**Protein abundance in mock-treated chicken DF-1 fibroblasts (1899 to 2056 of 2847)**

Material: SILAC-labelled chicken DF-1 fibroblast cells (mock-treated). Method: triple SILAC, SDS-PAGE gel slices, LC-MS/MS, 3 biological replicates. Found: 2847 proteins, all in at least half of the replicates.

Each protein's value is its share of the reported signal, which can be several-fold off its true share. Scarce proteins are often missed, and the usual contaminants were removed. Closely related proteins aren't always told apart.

| Rank | Gene or accession | Protein name | Abundance (ppm) | Found in |
| --- | --- | --- | --- | --- |
| 1899 | XP_040553390.1 | band 4.1-like protein 2 isoform X1 | 13 | 3/3 |
| 1900 | XP_003642499.1 | endoplasmic reticulum-Golgi intermediate compartment protein 3 isoform X2 | 13 | 2/3 |
| 1901 | XP_015144856.3 | neuropilin-2 isoform X4 | 13 | 3/3 |
| 1902 | NCBP1 | Nuclear cap-binding protein subunit 1 | 13 | 3/3 |
| 1903 | NP_001038137.2 | calpain-1 catalytic subunit | 13 | 3/3 |
| 1904 | XP_421626.3 | lymphoid-specific helicase isoform X1 | 13 | 3/3 |
| 1905 | NP_001264366.1 | pleckstrin-2 | 13 | 2/3 |
| 1906 | NP_001035002.2 | small ribosomal subunit protein mS26 | 13 | 3/3 |
| 1907 | XP_046754667.1 | LIM and senescent cell antigen-like-containing domain protein 2 isoform X4 | 12 | 2/3 |
| 1908 | CCDC93 | Coiled-coil domain-containing protein 93 | 12 | 3/3 |
| 1909 | XP_040556053.1 | N-acetyl-D-glucosamine kinase | 12 | 3/3 |
| 1910 | XP_418224.2 | DNA-directed RNA polymerases I, II, and III subunit RPABC1 | 12 | 3/3 |
| 1911 | XP_040510927.1 | polyadenylate-binding protein 2 | 12 | 3/3 |
| 1912 | XP_418233.1 | homer protein homolog 3 isoform X7 | 12 | 2/3 |
| 1913 | XP_415770.2 | TATA-binding protein-associated factor 2N isoform X1 | 12 | 3/3 |
| 1914 | XP_015133866.2 | fatty-acid amide hydrolase 2 | 12 | 3/3 |
| 1915 | NP_001264666.2 | synapse-associated protein 1 | 12 | 3/3 |
| 1916 | TRIP13 | Pachytene checkpoint protein 2 homolog | 12 | 3/3 |
| 1917 | XP_015139152.1 | acyl-CoA:lysophosphatidylglycerol acyltransferase 1 isoform X3 | 12 | 3/3 |
| 1918 | XP_046788598.1 | acyl-protein thioesterase 1 isoform X4 | 12 | 2/3 |
| 1919 | XP_015140967.1 | glucosamine-6-phosphate isomerase 2 isoform X2 | 12 | 2/3 |
| 1920 | NP_001383140.1 | guanine nucleotide-binding protein G(i) subunit alpha-3 | 12 | 3/3 |
| 1921 | XP_015136391.1 | ragulator complex protein LAMTOR1 | 12 | 2/3 |
| 1922 | TMEM30A | Cell cycle control protein 50A | 12 | 3/3 |
| 1923 | XP_418230.1 | armadillo repeat-containing protein 6 | 12 | 3/3 |
| 1924 | XP_046797732.1 | serine palmitoyltransferase 2 isoform X1 | 12 | 3/3 |
| 1925 | YP_010037843.1 | cytochrome c oxidase subunit II (mitochondrion) | 12 | 3/3 |
| 1926 | XP_046779124.1 | ras-related protein Rab-5A isoform X1 | 12 | 3/3 |
| 1927 | XP_040557462.1 | protocadherin-8 isoform X2 | 12 | 2/3 |
| 1928 | NP_001026063.2 | replication protein A 32 kDa subunit | 12 | 3/3 |
| 1929 | XP_015151672.1 | RNA-binding protein Musashi homolog 2 isoform X13 | 12 | 3/3 |
| 1930 | KPNA1 | Importin subunit alpha-5 | 12 | 3/3 |
| 1931 | UFSP2 | Ufm1-specific protease 2 | 12 | 3/3 |
| 1932 | XP_040502826.1 | kinesin-like protein KIF20A isoform X1 | 12 | 3/3 |
| 1933 | XP_040558096.1 | E3 ubiquitin-protein ligase HECTD1 isoform X9 | 12 | 3/3 |
| 1934 | XP_040513192.1 | U4/U6.U5 tri-snRNP-associated protein 2 isoform X1 | 12 | 3/3 |
| 1935 | NP_001006492.2 | actin-related protein 10 | 12 | 3/3 |
| 1936 | XP_414580.2 | protein FAM114A2 | 12 | 3/3 |
| 1937 | KIF2A | Kinesin-like protein KIF2A | 12 | 3/3 |
| 1938 | NP_001091003.1 | ATP synthase subunit e, mitochondrial | 12 | 3/3 |
| 1939 | CHST3 | Carbohydrate sulfotransferase 3 | 12 | 3/3 |
| 1940 | XP_415183.1 | transmembrane protein 119 | 12 | 3/3 |
| 1941 | XP_046799721.1 | oxysterol-binding protein-related protein 11 isoform X4 | 12 | 3/3 |
| 1942 | HEBP1 | Heme-binding protein 1 | 12 | 3/3 |
| 1943 | NP_001026165.1 | engulfment and cell motility protein 1 | 12 | 2/3 |
| 1944 | XP_414700.4 | haloacid dehalogenase-like hydrolase domain-containing protein 2 | 12 | 3/3 |
| 1945 | XP_046797330.1 | V-type proton ATPase 116 kDa subunit a3 isoform X2 | 12 | 2/3 |
| 1946 | XP_025010635.1 | septin-8 isoform X3 | 12 | 3/3 |
| 1947 | XP_040509202.1 | nucleolar transcription factor 1 isoform X3 | 12 | 2/3 |
| 1948 | XP_418441.3 | WASH complex subunit 5 | 12 | 3/3 |
| 1949 | XP_419085.1 | Golgi-associated plant pathogenesis-related protein 1 | 12 | 3/3 |
| 1950 | NP_001006366.2 | large ribosomal subunit protein uL3m | 12 | 3/3 |
| 1951 | XP_040508584.1 | ubiquitin-fold modifier-conjugating enzyme 1 isoform X1 | 12 | 2/3 |
| 1952 | NP_001026455.2 | nardilysin | 12 | 3/3 |
| 1953 | XP_015152993.2 | nudC domain-containing protein 3 isoform X2 | 12 | 3/3 |
| 1954 | XP_004941685.2 | RNA polymerase II-associated protein 1 isoform X2 | 12 | 3/3 |
| 1955 | XP_046759987.1 | transcriptional repressor p66-beta isoform X4 | 12 | 3/3 |
| 1956 | APOA1 | Apolipoprotein A-I | 11 | 3/3 |
| 1957 | XP_419282.4 | polyribonucleotide nucleotidyltransferase 1, mitochondrial isoform X1 | 11 | 3/3 |
| 1958 | NP_001026943.1 | EF-hand domain-containing protein D1 | 11 | 3/3 |
| 1959 | EIF1 | Eukaryotic translation initiation factor 1 | 11 | 2/3 |
| 1960 | XP_015149907.1 | ATP synthase mitochondrial F1 complex assembly factor 2 isoform X2 | 11 | 3/3 |
| 1961 | XP_424685.4 | geranylgeranyl pyrophosphate synthase isoform X1 | 11 | 3/3 |
| 1962 | NP_001244224.1 | pre-mRNA-splicing factor SPF27 | 11 | 3/3 |
| 1963 | XP_422273.4 | quinone oxidoreductase-like protein 2 | 11 | 3/3 |
| 1964 | XP_040511598.1 | mothers against decapentaplegic homolog 4-like | 11 | 3/3 |
| 1965 | NP_001006481.2 | translation initiation factor eIF2B subunit beta | 11 | 3/3 |
| 1966 | XP_415686.1 | guanine nucleotide-binding protein subunit alpha-13 | 11 | 3/3 |
| 1967 | SRRM1 | Serine/arginine repetitive matrix protein 1 | 11 | 3/3 |
| 1968 | NP_001185533.1 | maspardin isoform 2 | 11 | 3/3 |
| 1969 | MMP2 | 72 kDa type IV collagenase | 11 | 3/3 |
| 1970 | XP_004945572.3 | tRNA pseudouridine synthase A isoform X2 | 11 | 3/3 |
| 1971 | XP_001233375.2 | signal recognition particle 19 kDa protein | 11 | 3/3 |
| 1972 | ABCC1 | Multidrug resistance-associated protein 1 | 11 | 3/3 |
| 1973 | XP_015141705.1 | NHP2-like protein 1 | 11 | 2/3 |
| 1974 | XP_423069.1 | phosphatidylinositol 4-kinase type 2-alpha | 11 | 3/3 |
| 1975 | XP_015142514.1 | ADP-ribosylation factor GTPase-activating protein 2 isoform X1 | 11 | 3/3 |
| 1976 | NP_001264791.1 | U6 snRNA-associated Sm-like protein LSm3 | 11 | 3/3 |
| 1977 | UBE2V2 | Ubiquitin-conjugating enzyme E2 variant 2 | 11 | 2/3 |
| 1978 | XP_046756247.1 | guided entry of tail-anchored proteins factor CAMLG isoform X1 | 11 | 3/3 |
| 1979 | XP_004946034.1 | protein transport protein Sec16A isoform X9 | 11 | 2/3 |
| 1980 | SULT1B1 | Sulfotransferase 1B1 | 11 | 2/3 |
| 1981 | XP_015145572.2 | ATP-binding cassette sub-family B member 6 | 11 | 3/3 |
| 1982 | HDAC1 | Histone deacetylase 1 | 11 | 3/3 |
| 1983 | XP_015142530.1 | importin-8 isoform X1 | 11 | 3/3 |
| 1984 | XP_015128509.2 | nuclear RNA export factor 1 | 11 | 3/3 |
| 1985 | NP_001006452.2 | ribosomal protein uL30-like | 11 | 3/3 |
| 1986 | XP_424882.1 | protein NipSnap homolog 3A | 11 | 3/3 |
| 1987 | XP_046794210.1 | plexin domain-containing protein 2 isoform X3 | 11 | 3/3 |
| 1988 | XP_025003474.1 | triple functional domain protein isoform X4 | 11 | 3/3 |
| 1989 | XP_015150785.2 | (E3-independent) E2 ubiquitin-conjugating enzyme isoform X1 | 11 | 3/3 |
| 1990 | WASHC1 | WASH complex subunit 1 | 11 | 3/3 |
| 1991 | XP_015155461.2 | NADH dehydrogenase [ubiquinone] iron-sulfur protein 7, mitochondrial | 11 | 3/3 |
| 1992 | XP_046763002.1 | arfaptin-2 isoform X3 | 11 | 3/3 |
| 1993 | NP_001308539.2 | THO complex subunit 1 isoform 2 | 11 | 3/3 |
| 1994 | XP_046761386.1 | AP-3 complex subunit sigma-1 isoform X1 | 11 | 2/3 |
| 1995 | NP_001264336.1 | endoribonuclease LACTB2 | 11 | 3/3 |
| 1996 | XP_417719.6 | lysine-specific histone demethylase 1A isoform X1 | 10 | 3/3 |
| 1997 | XP_046794874.1 | DNA primase large subunit isoform X1 | 10 | 3/3 |
| 1998 | XP_046799288.1 | inositol 1,4,5-trisphosphate receptor-interacting protein isoform X2 | 10 | 3/3 |
| 1999 | XP_015150341.3 | RNA-binding protein EWS isoform X3 | 10 | 3/3 |
| 2000 | XP_003640625.2 | exosome complex component RRP43 | 10 | 3/3 |
| 2001 | XP_417833.3 | UDP-glucose 4-epimerase isoform X3 | 10 | 3/3 |
| 2002 | NP_001006156.1 | glucosamine-6-phosphate deaminase 1 | 10 | 3/3 |
| 2003 | XP_004949633.1 | phospholipase A-2-activating protein isoform X2 | 10 | 3/3 |
| 2004 | NP_001264312.3 | glycosyltransferase 8 domain-containing protein 2 precursor | 10 | 3/3 |
| 2005 | XP_015149981.2 | ubiquitin domain-containing protein UBFD1 | 10 | 3/3 |
| 2006 | XP_046757963.1 | syntaxin-8 isoform X3 | 10 | 3/3 |
| 2007 | NP_001006233.2 | methionine aminopeptidase 2 | 10 | 2/3 |
| 2008 | XP_025005477.1 | alpha-adducin isoform X21 | 10 | 3/3 |
| 2009 | XP_015140557.2 | retinol dehydrogenase 14 | 10 | 3/3 |
| 2010 | XP_015138233.3 | ribosome biogenesis regulatory protein homolog | 10 | 2/3 |
| 2011 | XP_003640432.2 | chronophin | 10 | 3/3 |
| 2012 | NP_001074348.1 | FXYD domain-containing ion transport regulator 6 precursor | 9.9 | 3/3 |
| 2013 | XP_046762754.1 | gamma-tubulin complex component 3 isoform X4 | 9.9 | 2/3 |
| 2014 | XP_421192.1 | vesicle transport through interaction with t-SNAREs homolog 1B | 9.9 | 3/3 |
| 2015 | XP_046754597.1 | E3 ubiquitin-protein ligase TRIP12 isoform X9 | 9.9 | 3/3 |
| 2016 | XP_003642643.1 | zinc finger protein ZPR1 isoform X1 | 9.9 | 3/3 |
| 2017 | XP_015133935.1 | glypican-4 isoform X1 | 9.9 | 2/3 |
| 2018 | XP_040512598.1 | carnitine O-acetyltransferase-like | 9.9 | 3/3 |
| 2019 | XP_046798505.1 | ergosterol biosynthetic protein 28 homolog isoform X2 | 9.8 | 2/3 |
| 2020 | XP_417475.4 | acyl-coenzyme A thioesterase 8 | 9.8 | 3/3 |
| 2021 | XP_003640423.1 | coiled-coil domain-containing protein 134 isoform X5 | 9.8 | 3/3 |
| 2022 | BABAM2 | BRISC and BRCA1-A complex member 2 | 9.8 | 3/3 |
| 2023 | CELF2 | CUGBP Elav-like family member 2 | 9.7 | 3/3 |
| 2024 | NP_001188416.2 | B-cell lymphoma/leukemia 10 | 9.7 | 2/3 |
| 2025 | XP_046794677.1 | protein phosphatase 1 regulatory subunit 21 isoform X3 | 9.7 | 2/3 |
| 2026 | XP_046755679.1 | pleckstrin homology domain-containing family F member 1 | 9.7 | 3/3 |
| 2027 | XP_040515126.1 | beta-arrestin-1 isoform X4 | 9.6 | 3/3 |
| 2028 | NP_001006579.1 | ribosome biogenesis protein NSA2 homolog | 9.6 | 3/3 |
| 2029 | XP_421386.4 | tRNA (adenine(58)-N(1))-methyltransferase catalytic subunit TRMT61A | 9.6 | 3/3 |
| 2030 | NP_001341793.1 | DNA replication complex GINS protein SLD5 | 9.6 | 3/3 |
| 2031 | NP_001012962.2 | exosome RNA helicase MTR4 | 9.6 | 3/3 |
| 2032 | NP_001264758.1 | dynactin subunit 6 | 9.6 | 3/3 |
| 2033 | RIC8A | Chaperone Ric-8A | 9.5 | 3/3 |
| 2034 | XP_046795514.1 | atlastin-2 isoform X12 | 9.5 | 2/3 |
| 2035 | XP_040545644.1 | nuclear pore complex protein Nup153 isoform X4 | 9.5 | 3/3 |
| 2036 | NP_996864.2 | nicotinate phosphoribosyltransferase | 9.5 | 3/3 |
| 2037 | NP_001264418.1 | 60S ribosome subunit biogenesis protein NIP7 homolog | 9.5 | 2/3 |
| 2038 | XP_015138869.2 | endoplasmic reticulum lectin 1 isoform X2 | 9.4 | 3/3 |
| 2039 | NP_001383592.1 | CAP-Gly domain-containing linker protein 1 isoform 1 | 9.4 | 2/3 |
| 2040 | XP_046757984.1 | retinoid-inducible serine carboxypeptidase isoform X2 | 9.4 | 3/3 |
| 2041 | XP_040506271.1 | transducin beta-like protein 2 isoform X1 | 9.4 | 2/3 |
| 2042 | XP_001234689.4 | 2-iminobutanoate/2-iminopropanoate deaminase | 9.4 | 2/3 |
| 2043 | XP_420409.3 | histone-lysine N-methyltransferase SETD7 | 9.4 | 3/3 |
| 2044 | XP_418112.1 | vacuolar-sorting protein SNF8 | 9.4 | 3/3 |
| 2045 | XP_046754490.1 | tRNA methyltransferase 10 homolog C isoform X2 | 9.3 | 3/3 |
| 2046 | XP_046800023.1 | mitogen-activated protein kinase kinase kinase 20 isoform X6 | 9.3 | 3/3 |
| 2047 | XP_040511373.1 | probable global transcription activator SNF2L2 isoform X3 | 9.3 | 2/3 |
| 2048 | ANKMY2 | Ankyrin repeat and MYND domain-containing protein 2 | 9.3 | 3/3 |
| 2049 | VSNL1 | Visinin-like protein 1 | 9.3 | 2/3 |
| 2050 | XP_415413.3 | sulfhydryl oxidase 2 | 9.3 | 3/3 |
| 2051 | XP_015137958.1 | nucleoporin SEH1 isoform X3 | 9.3 | 3/3 |
| 2052 | NP_001264562.1 | COMM domain-containing protein 4 isoform b | 9.3 | 2/3 |
| 2053 | PPAT | Amidophosphoribosyltransferase | 9.3 | 3/3 |
| 2054 | XP_040557700.1 | thioredoxin-related transmembrane protein 2 isoform X2 | 9.3 | 2/3 |
| 2055 | NP_001376611.1 | torsin-1B precursor | 9.3 | 3/3 |
| 2056 | XP_015149397.2 | gem-associated protein 5 | 9.2 | 3/3 |